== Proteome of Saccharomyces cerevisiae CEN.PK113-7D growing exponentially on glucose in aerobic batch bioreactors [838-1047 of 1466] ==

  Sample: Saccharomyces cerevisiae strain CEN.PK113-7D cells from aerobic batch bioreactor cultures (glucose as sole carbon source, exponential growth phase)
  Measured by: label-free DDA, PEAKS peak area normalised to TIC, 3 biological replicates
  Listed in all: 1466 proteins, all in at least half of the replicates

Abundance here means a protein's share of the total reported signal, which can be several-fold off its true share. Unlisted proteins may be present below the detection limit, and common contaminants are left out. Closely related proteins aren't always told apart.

838. POM34 Nucleoporin POM34 [Q12445] — 35 ppm
839. PAM18 Mitochondrial import inner membrane translocase subunit TIM14 [Q07914] — 35 ppm
840. MET2 Homoserine O-acetyltransferase [P08465] — 35 ppm
841. NOP10 H/ACA ribonucleoprotein complex subunit NOP10 [Q6Q547] — 34 ppm
842. PRE10 Probable proteasome subunit alpha type-7 [P21242] — 34 ppm
843. ERG11 Lanosterol 14-alpha demethylase CYP51 [P10614] — 34 ppm
844. YGR210C Uncharacterized GTP-binding protein YGR210C [P42942] — 34 ppm
845. GRX8 Glutaredoxin-8 [Q05926] — 34 ppm
846. ARC15 Actin-related protein 2/3 complex subunit 5 [P40518] — 34 ppm
847. RRP15 Ribosomal RNA-processing protein 15 [Q06511] — 34 ppm
848. RPC34 DNA-directed RNA polymerase III subunit RPC6 [P32910] — 34 ppm
849. SCS7 Ceramide very long chain fatty acid hydroxylase SCS7 [Q03529] — 34 ppm
850. HEM2 Delta-aminolevulinic acid dehydratase [P05373] — 33 ppm
851. RPL9A Large ribosomal subunit protein uL6A [P05738] — 33 ppm
852. DUR1,2 Urea amidolyase [P32528] — 33 ppm
853. MNN9 Mannan polymerase complexes subunit MNN9 [P39107] — 33 ppm
854. END3 Actin cytoskeleton-regulatory complex protein END3 [P39013] — 33 ppm
855. UBC9 SUMO-conjugating enzyme UBC9 [P50623] — 33 ppm
856. HOG1 Mitogen-activated protein kinase HOG1 [P32485] — 33 ppm
857. LSB1 LAS seventeen-binding protein 1 [P53281] — 32 ppm
858. PRE8 Proteasome subunit alpha type-2 [P23639] — 32 ppm
859. RPC19 DNA-directed RNA polymerases I and III subunit RPAC2 [P28000] — 32 ppm
860. SEC13 Protein transport protein SEC13 [Q04491] — 32 ppm
861. MYO2 Myosin-2 [P19524] — 32 ppm
862. PRE3 Proteasome subunit beta type-1 [P38624] — 32 ppm
863. PHB1 Prohibitin-1 [P40961] — 32 ppm
864. RPB3 DNA-directed RNA polymerase II subunit RPB3 [P16370] — 32 ppm
865. SUI3 Eukaryotic translation initiation factor 2 subunit beta [P09064] — 32 ppm
866. SKI2 Antiviral helicase SKI2 [P35207] — 32 ppm
867. YFH1 Frataxin homolog, mitochondrial [Q07540] — 32 ppm
868. PNC1 Nicotinamidase [P53184] — 32 ppm
869. LEU9 2-isopropylmalate synthase 2, mitochondrial [Q12166] — 31 ppm
870. YPR1 Aldehyde reductase YPR1 [Q12458] — 31 ppm
871. VTS1 RNA-binding protein VTS1 [Q08831] — 31 ppm
872. CDC73 Cell division control protein 73 [Q06697] — 31 ppm
873. HHT1 Histone H3 [P61830] — 31 ppm
874. SLA1 Actin cytoskeleton-regulatory complex protein SLA1 [P32790] — 31 ppm
875. ERG3 Delta(7)-sterol 5(6)-desaturase ERG3 [P32353] — 31 ppm
876. FLC2 Flavin carrier protein 2 [P39719] — 31 ppm
877. TIF4632 Eukaryotic initiation factor 4F subunit p130 [P39936] — 31 ppm
878. PBS2 MAP kinase kinase PBS2 [P08018] — 31 ppm
879. ENT3 Epsin-3 [P47160] — 31 ppm
880. CBF5 H/ACA ribonucleoprotein complex subunit CBF5 [P33322] — 31 ppm
881. SPT5 Transcription elongation factor SPT5 [P27692] — 31 ppm
882. YBL036C Pyridoxal phosphate homeostasis protein [P38197] — 30 ppm
883. HBS1 Elongation factor 1 alpha-like protein [P32769] — 30 ppm
884. NOT5 General negative regulator of transcription subunit 5 [Q12514] — 30 ppm
885. RSC6 Chromatin structure-remodeling complex protein RSC6 [P25632] — 30 ppm
886. CBR1 NADH-cytochrome b5 reductase 1 [P38626] — 30 ppm
887. SUM1 Suppressor of mar1-1 protein [P46676] — 30 ppm
888. INO1 Inositol-3-phosphate synthase [P11986] — 30 ppm
889. YMR31 Alpha-ketoglutarate dehydrogenase subunit 4, mitochondrial [P19955] — 30 ppm
890. BNI5 Bud neck protein 5 [P53890] — 30 ppm
891. YGP1 Protein YGP1 [P38616] — 30 ppm
892. ARP3 Actin-related protein 3 [P47117] — 30 ppm
893. HXT3 Low-affinity glucose transporter HXT3 [P32466] — 30 ppm
894. MSB1 Morphogenesis-related protein MSB1 [P21339] — 30 ppm
895. GIN4 Serine/threonine-protein kinase GIN4 [Q12263] — 29 ppm
896. VPH1 V-type proton ATPase subunit a, vacuolar isoform [P32563] — 29 ppm
897. SKT5 Chitin synthase regulator SKT5 [P34226] — 29 ppm
898. LOC1 60S ribosomal subunit assembly/export protein LOC1 [P43586] — 29 ppm
899. CAP1 F-actin-capping protein subunit alpha [P28495] — 29 ppm
900. TMA64 Translation machinery-associated protein 64 [Q04600] — 29 ppm
901. SRY1 L-threo-3-hydroxyaspartate ammonia-lyase [P36007] — 29 ppm
902. UBP10 Ubiquitin carboxyl-terminal hydrolase 10 [P53874] — 29 ppm
903. VIP1 Inositol hexakisphosphate and diphosphoinositol-pentakisphosphate kinase [Q06685] — 29 ppm
904. PUP1 Proteasome subunit beta type-2 [P25043] — 29 ppm
905. PRX1 Peroxiredoxin PRX1, mitochondrial [P34227] — 29 ppm
906. RSM28 Small ribosomal subunit protein mS46 [Q03430] — 29 ppm
907. SAP190 SIT4-associating protein SAP190 [P36123] — 29 ppm
908. AIM41 Altered inheritance of mitochondria protein 41, mitochondrial [Q12032] — 29 ppm
909. NRD1 Protein NRD1 [P53617] — 28 ppm
910. CDC36 General negative regulator of transcription subunit 2 [P06100] — 28 ppm
911. XPT1 Xanthine phosphoribosyltransferase 1 [P47165] — 28 ppm
912. SDH2 Succinate dehydrogenase [ubiquinone] iron-sulfur subunit, mitochondrial [P21801] — 28 ppm
913. ABP140 tRNA(Thr) (cytosine(32)-N(3))-methyltransferase [Q08641] — 28 ppm
914. CYC3 Holocytochrome-c synthase [P06182] — 28 ppm
915. YPR010C-A UPF0495 protein YPR010C-A [A5Z2X5] — 28 ppm
916. SAC1 Phosphatidylinositol-3-phosphatase SAC1 [P32368] — 27 ppm
917. HRB1 Serine/arginine (SR)-type shuttling mRNA binding protein HRB1 [P38922] — 27 ppm
918. YPT7 Ypt/Rab-type GTPase YPT7 [P32939] — 27 ppm
919. RPL13B Large ribosomal subunit protein eL13B [P40212] — 27 ppm
920. CRP1 Cruciform DNA-recognizing protein 1 [P38845] — 27 ppm
921. UTP11 U3 small nucleolar RNA-associated protein 11 [P34247] — 27 ppm
922. ECM21 Protein ECM21 [P38167] — 27 ppm
923. URA3 Orotidine 5'-phosphate decarboxylase [P03962] — 27 ppm
924. IGO2 mRNA stability protein IGO2 [Q9P305] — 27 ppm
925. DET1 Broad-range acid phosphatase DET1 [Q99288] — 27 ppm
926. MIC60 MICOS complex subunit MIC60 [P36112] — 27 ppm
927. ARA1 D-arabinose dehydrogenase [NAD(P)+] heavy chain [P38115] — 26 ppm
928. RPB8 DNA-directed RNA polymerases I, II, and III subunit RPABC3 [P20436] — 26 ppm
929. YDL124W NADPH-dependent alpha-keto amide reductase [Q07551] — 26 ppm
930. MET22 3'(2'),5'-bisphosphate nucleotidase [P32179] — 26 ppm
931. YIR035C Uncharacterized oxidoreductase YIR035C [P40579] — 26 ppm
932. RSM23 Small ribosomal subunit protein mS29 [Q01163] — 26 ppm
933. PDH1 Probable 2-methylcitrate dehydratase [Q12428] — 26 ppm
934. TMA16 Translation machinery-associated protein 16 [Q08687] — 26 ppm
935. PAF1 RNA polymerase II-associated protein 1 [P38351] — 26 ppm
936. UTP4 U3 small nucleolar RNA-associated protein 4 [Q06679] — 26 ppm
937. ATP11 Protein ATP11, mitochondrial [P32453] — 26 ppm
938. SNF1 Carbon catabolite-derepressing protein kinase [P06782] — 26 ppm
939. MEF1 Elongation factor G, mitochondrial [P25039] — 25 ppm
940. AAP1 Alanine/arginine aminopeptidase [P37898] — 25 ppm
941. MAL12 Alpha-glucosidase MAL12 [P53341] — 25 ppm
942. BIO2 Biotin synthase, mitochondrial [P32451] — 25 ppm
943. PIN3 [PSI+] inducibility protein 3 [Q06449] — 25 ppm
944. STE2 Pheromone alpha factor receptor [D6VTK4] — 25 ppm
945. SPT6 Transcription elongation factor SPT6 [P23615] — 25 ppm
946. SEC9 Protein transport protein SEC9 [P40357] — 25 ppm
947. RSM24 Small ribosomal subunit protein mS35 [Q03976] — 25 ppm
948. SSD1 Protein SSD1 [P24276] — 24 ppm
949. SPA2 Protein SPA2 [P23201] — 24 ppm
950. REE1 Regulation of enolase protein 1 [P40893] — 24 ppm
951. TAF6 SAGA complex/transcription factor TFIID complex subunit TAF6 [P53040] — 24 ppm
952. MKC7 Aspartic proteinase MKC7 [P53379] — 24 ppm
953. TRX3 Thioredoxin-3, mitochondrial [P25372] — 24 ppm
954. HRK1 Serine/threonine-protein kinase HRK1 [Q08732] — 24 ppm
955. TCB2 Tricalbin-2 [P48231] — 24 ppm
956. SLK19 Kinetochore protein SLK19 [Q08581] — 24 ppm
957. RNR2 Ribonucleoside-diphosphate reductase small chain 1 [P09938] — 24 ppm
958. YNL108C Uncharacterized protein YNL108C [P53929] — 24 ppm
959. GCD2 Translation initiation factor eIF2B subunit delta [P12754] — 24 ppm
960. MAP2 Methionine aminopeptidase 2 [P38174] — 24 ppm
961. NCP1 NADPH--cytochrome P450 reductase [P16603] — 23 ppm
962. TUM1 Thiosulfate sulfurtransferase TUM1 [Q08686] — 23 ppm
963. PLB1 Lysophospholipase 1 [P39105] — 23 ppm
964. SDH7 Succinate dehydrogenase assembly factor 3, mitochondrial [Q04401] — 23 ppm
965. PUF4 Pumilio homology domain family member 4 [P25339] — 23 ppm
966. BOS1 Protein transport protein BOS1 [P25385] — 23 ppm
967. HPM1 Histidine protein methyltransferase 1 [P40481] — 23 ppm
968. ATP20 ATP synthase subunit g, mitochondrial [Q12233] — 23 ppm
969. ERP1 Protein ERP1 [Q05359] — 23 ppm
970. LHS1 Heat shock protein 70 homolog LHS1 [P36016] — 22 ppm
971. CYB2 L-lactate dehydrogenase (cytochrome) [P00175] — 22 ppm
972. ATP17 ATP synthase subunit f, mitochondrial [Q06405] — 22 ppm
973. CWH43 Protein CWH43 [P25618] — 22 ppm
974. GAL83 SNF1 protein kinase subunit beta-3 [Q04739] — 22 ppm
975. MRP21 Small ribosomal subunit protein bS21m [P38175] — 22 ppm
976. TUB3 Tubulin alpha-3 chain [P09734] — 22 ppm
977. SPT16 FACT complex subunit SPT16 [P32558] — 22 ppm
978. WBP1 Dolichyl-diphosphooligosaccharide--protein glycosyltransferase subunit WBP1 [P33767] — 22 ppm
979. GIM4 Prefoldin subunit 2 [P40005] — 22 ppm
980. MRP4 Small ribosomal subunit protein uS2m [P32902] — 22 ppm
981. POL30 Proliferating cell nuclear antigen [P15873] — 22 ppm
982. DID2 Vacuolar protein-sorting-associated protein 46 [P69771] — 22 ppm
983. HEM15 Ferrochelatase, mitochondrial [P16622] — 22 ppm
984. MUP1 High-affinity methionine permease [P50276] — 21 ppm
985. SPB1 27S pre-rRNA (guanosine(2922)-2'-O)-methyltransferase [P25582] — 21 ppm
986. YPR148C Uncharacterized protein YPR148C [Q06523] — 21 ppm
987. QNS1 Glutamine-dependent NAD(+) synthetase [P38795] — 21 ppm
988. PAI3 Protease A inhibitor 3 [P01094] — 21 ppm
989. PUS1 tRNA pseudouridine synthase 1 [Q12211] — 21 ppm
990. RFA2 Replication factor A protein 2 [P26754] — 21 ppm
991. LSG1 Large subunit GTPase 1 [P53145] — 21 ppm
992. RPL21B Large ribosomal subunit protein eL21B [Q12672] — 21 ppm
993. YMR027W Damage-control phosphatase YMR027W [Q04371] — 21 ppm
994. RPD3 Histone deacetylase RPD3 [P32561] — 21 ppm
995. NUP170 Nucleoporin NUP170 [P38181] — 20 ppm
996. ARP2 Actin-related protein 2 [P32381] — 20 ppm
997. PFD1 Prefoldin subunit 1 [P46988] — 20 ppm
998. SWI6 Regulatory protein SWI6 [P09959] — 20 ppm
999. RPL7A Large ribosomal subunit protein uL30A [P05737] — 20 ppm
1000. NOP7 Pescadillo homolog [P53261] — 20 ppm
1001. ECM1 Shuttling pre-60S factor ECM1 [P39715] — 20 ppm
1002. YMR124W Uncharacterized protein YMR124W [P39523] — 20 ppm
1003. KAP95 Importin subunit beta-1 [Q06142] — 20 ppm
1004. MDY2 Ubiquitin-like protein MDY2 [Q12285] — 20 ppm
1005. TOM40 Mitochondrial import receptor subunit TOM40 [P23644] — 20 ppm
1006. APD1 Actin patches distal protein 1 [P38281] — 20 ppm
1007. DYS1 Deoxyhypusine synthase [P38791] — 20 ppm
1008. PFY1 Profilin [P07274] — 19 ppm
1009. TFG2 Transcription initiation factor IIF subunit beta [P41896] — 19 ppm
1010. ECM25 Protein ECM25 [P32525] — 19 ppm
1011. MCM4 DNA replication licensing factor MCM4 [P30665] — 19 ppm
1012. MET16 Phosphoadenosine phosphosulfate reductase [P18408] — 19 ppm
1013. TIM50 Mitochondrial import inner membrane translocase subunit TIM50 [Q02776] — 19 ppm
1014. TFG1 Transcription initiation factor IIF subunit alpha [P41895] — 19 ppm
1015. MNN2 Alpha-1,2-mannosyltransferase MNN2 [P38069] — 19 ppm
1016. MRPS9 Small ribosomal subunit protein uS9m [P38120] — 19 ppm
1017. DBP10 ATP-dependent RNA helicase DBP10 [Q12389] — 19 ppm
1018. PIM1 Lon protease homolog, mitochondrial [P36775] — 19 ppm
1019. RBG1 Ribosome-interacting GTPase 1 [P39729] — 19 ppm
1020. PLP2 Phosducin-like protein 2 [Q12017] — 19 ppm
1021. CCT6 T-complex protein 1 subunit zeta [P39079] — 19 ppm
1022. UTP9 U3 small nucleolar RNA-associated protein 9 [P38882] — 19 ppm
1023. MSC3 Meiotic sister-chromatid recombination protein 3 [Q05812] — 19 ppm
1024. SHO1 High osmolarity signaling protein SHO1 [P40073] — 19 ppm
1025. TOS7 Uncharacterized membrane protein TOS7 [Q08157] — 19 ppm
1026. NAM9 Small ribosomal subunit protein uS4m [P27929] — 18 ppm
1027. ERG12 Mevalonate kinase [P07277] — 18 ppm
1028. RPT6 26S proteasome regulatory subunit 8 homolog [Q01939] — 18 ppm
1029. SFB3 SED5-binding protein 3 [P38810] — 18 ppm
1030. EMC1 ER membrane protein complex subunit 1 [P25574] — 18 ppm
1031. ENT1 Epsin-1 [Q12518] — 18 ppm
1032. PPZ1 Serine/threonine-protein phosphatase PP-Z1 [P26570] — 18 ppm
1033. SLX9 Ribosome biogenesis protein SLX9 [P53251] — 18 ppm
1034. PRS1 Ribose-phosphate pyrophosphokinase 1 [P32895] — 18 ppm
1035. RAT1 5'-3' exoribonuclease 2 [Q02792] — 18 ppm
1036. LYP1 Lysine-specific permease [P32487] — 18 ppm
1037. CAB3 Coenzyme A biosynthesis protein 3 [P36076] — 18 ppm
1038. VAC8 Vacuolar protein 8 [P39968] — 18 ppm
1039. DDI1 DNA damage-inducible protein 1 [P40087] — 18 ppm
1040. PGM1 Phosphoglucomutase 1 [P33401] — 18 ppm
1041. SER2 Phosphoserine phosphatase [P42941] — 18 ppm
1042. COX17 Cytochrome c oxidase copper chaperone [Q12287] — 18 ppm
1043. VPS27 Vacuolar protein sorting-associated protein 27 [P40343] — 18 ppm
1044. HMT1 Protein arginine N-methyltransferase 1 [P38074] — 17 ppm
1045. PRS3 Ribose-phosphate pyrophosphokinase 3 [P38689] — 17 ppm
1046. STE23 A-factor-processing enzyme [Q06010] — 17 ppm
1047. LSM4 LSM complex subunit LSM4 [P40070] — 17 ppm